**ARRDC3 – Arrestin domain-containing protein 3 in Homo sapiens [Q96B67]**

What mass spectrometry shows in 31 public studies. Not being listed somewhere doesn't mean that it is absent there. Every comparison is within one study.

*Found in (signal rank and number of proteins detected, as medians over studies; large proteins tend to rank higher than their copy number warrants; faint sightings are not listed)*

- trophectoderm-like cells	no. 650 of 8600 (1 study)
- Ewing sarcoma cells	no. 2100 of 7300 (1 study)
- MelJuSo cells	no. 2900 of 6700 (1 study)
- LM2 cells	no. 4000 of 7400 (1 study)
- BT-549 cells	no. 4400 of 7500 (1 study)
- MIA PaCa-2 cells	no. 4900 of 8600 (1 study)
- A549 cells	no. 4200 of 6200 (1 study)
- SH-SY5Y cells	no. 4700 of 7700 (2 studies, 4200 to 5200)
- SW1463 cells	no. 5200 of 8600 (1 study)
- COR-L24 cells	no. 5100 of 8500 (1 study)
- IMR-90 cells	no. 5200 of 7500 (1 study)
- Huh7 cells	no. 5800 of 9100 (2 studies, 4700 to 7000)

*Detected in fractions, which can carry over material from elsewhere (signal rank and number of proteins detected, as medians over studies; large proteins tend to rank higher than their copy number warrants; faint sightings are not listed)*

- A549 cells, late endosomes (Homo sapiens with Influenza A virus)	no. 1700 of 7200 (1 study)
- A549 cells, early endosomes (Homo sapiens with Influenza A virus)	no. 2200 of 7400 (1 study)

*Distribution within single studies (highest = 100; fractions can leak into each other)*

- BT-549 cells 100, MCF7 cells 16, HCC1954 cells 14, HCC1569 cells 13, down to SK-BR-3 cells 10
- BT-549 cells 100, HCC2157 cells 20, SUM185PE cells 20, MDA-MB-453 cells 19, down to HCC1937 cells 18
- fractions of neural stem cells: cytosol 100, whole 87, nucleus 11
- fractions of MDA-MB-231 cells: small extracellular vesicles 100, blebbisomes 41, motile vesicles 24, large extracellular vesicles 10

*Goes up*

- 1% O2 vs 20% O2 for 7 days [primary human coronary artery endothelial cells cultured for 7 days]: quantified only in 1% O2 (n=5)
- chloroquine vs untreated [human Hap1 cells]: 6.1-fold (n=2)
- chloroquine vs untreated, both DDI2 knockout [human Hap1 cells]: 2.5-fold (n=2)
- gefitinib-resistant HCC827/GR vs parental HCC827 [human HCC827 lung adenocarcinoma cells]: quantified only in GR resistant (n=3)
- elesclomol with CuCl2 vs vehicle (DMSO) [human HT-1080 fibrosarcoma cells]: 1.8-fold (n=3)
- RSL3 vs vehicle (DMSO) [human HT-1080 fibrosarcoma cells]: 1.3-fold (n=3)
- 1 mM FAC vs untreated [human Huh7 hepatoma cells]: 1.8-fold (n=4)
- 10 mM FAC vs untreated [human Huh7 hepatoma cells]: 4.5-fold (n=4)
- 1 mM FAC with copper vs untreated [human Huh7 hepatoma cells]: 1.9-fold (n=4)
- 10 mM FAC with copper vs untreated [human Huh7 hepatoma cells]: 3.3-fold (n=4)
- DMAG-17 (3 days) vs untreated [proliferative early-passage human IMR90 lung fibroblasts]: 2-fold (n=3)
- serum starvation (0.01% FBS, 1 day) vs complete medium [proliferative early-passage human IMR90 lung fibroblasts]: 2.3-fold (n=3)
- day 7 of differentiation vs day 0 iPSCs [human Ff-I01 iPSCs differentiated into hepatocyte-like cells in 2D culture]: 2.1-fold (n=3)
- day 11 of differentiation vs day 0 iPSCs [human Ff-I01 iPSCs differentiated into hepatocyte-like cells in 2D culture]: 2.3-fold (n=3)
- day 13 of differentiation vs day 0 iPSCs [human Ff-I01 iPSCs differentiated into hepatocyte-like cells in 2D culture]: 3.1-fold (n=3)
- MYLIP knockdown vs non-targeting control [lysosomes isolated by Lyso-IP from human K562 CRISPRi cells (total lysosomal extract)]: 1.9-fold (n=3)
- palbociclib (7 days) vs DMSO, in serum-containing medium [human MDA-MB-231 breast cancer cells]: 1.5-fold (n=2)
- EZH2 inhibitor vs DMSO [human OCI-Ly18 diffuse large B cell lymphoma cells]: 1.6-fold (n=4)
- DOT1L inhibitor plus EZH2 inhibitor vs DMSO [human OCI-Ly18 diffuse large B cell lymphoma cells]: 1.8-fold (n=4)
- EZH2 inhibitor vs DMSO [human SU-DHL-6 diffuse large B cell lymphoma cells]: 1.7-fold (n=4)
- DOT1L inhibitor plus EZH2 inhibitor vs DMSO [human SU-DHL-6 diffuse large B cell lymphoma cells]: 2.1-fold (n=4)
- chloroquine vs untreated [small extracellular vesicles from human triple-negative breast cancer cells]: 2-fold (n=3)
- TBXT-inhibiting DARPin D4 vs control DARPin E3_5, both with non-targeting sgRNA [human UM-Chor1 chordoma cells expressing Cas9]: 2.7-fold (n=3)
- TBXT-inhibiting DARPin D4 vs control DARPin E3_5, both with IGFBP3 knockout [human UM-Chor1 chordoma cells expressing Cas9]: 2-fold (n=3)

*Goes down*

- replicative senescent vs proliferative [NP-40-insoluble fraction of human IMR90 lung fibroblasts]: 1.9-fold (n=4)
- replicative senescent vs proliferative, both ATP-supplemented [NP-40-insoluble fraction of human IMR90 lung fibroblasts]: 1.8-fold (n=4)
- replicative senescent vs proliferative [total lysate of human IMR90 lung fibroblasts]: 1.8-fold (n=4)
- replicative senescent vs proliferative cells [human IMR90 lung fibroblasts]: 1.9-fold (n=4)
- 5 uM brequinar (7 days) vs DMSO [human PaTu-8902 pancreatic cancer cells]: 2-fold (n=3)

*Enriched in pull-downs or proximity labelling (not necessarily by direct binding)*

- Flag-UBL3 pull-down vs Flag empty vector [anti-FLAG pull-downs from human MDA-MB-231 cells]: 29-fold (n=3)
- Flag-UBL3 pull-down vs Flag-UBL3 C113/114A mutant pull-down [anti-FLAG pull-downs from human MDA-MB-231 cells]: quantified only in Flag-UBL3 (n=3)

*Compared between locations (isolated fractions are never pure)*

- late vs early endosomes, infected without amphotericin B [Homo sapiens A549 cells]: 1.5-fold higher (n=3)
- MoVes vs small EVs [extracellular vesicles from human MDA-MB-231 breast cancer cells]: 4.1-fold lower (n=3)
- nucleus vs whole cell input [human neural stem cells]: 6.5-fold lower (n=4)
- nucleus vs cytosol [human neural stem cells]: 7.7-fold lower (n=4)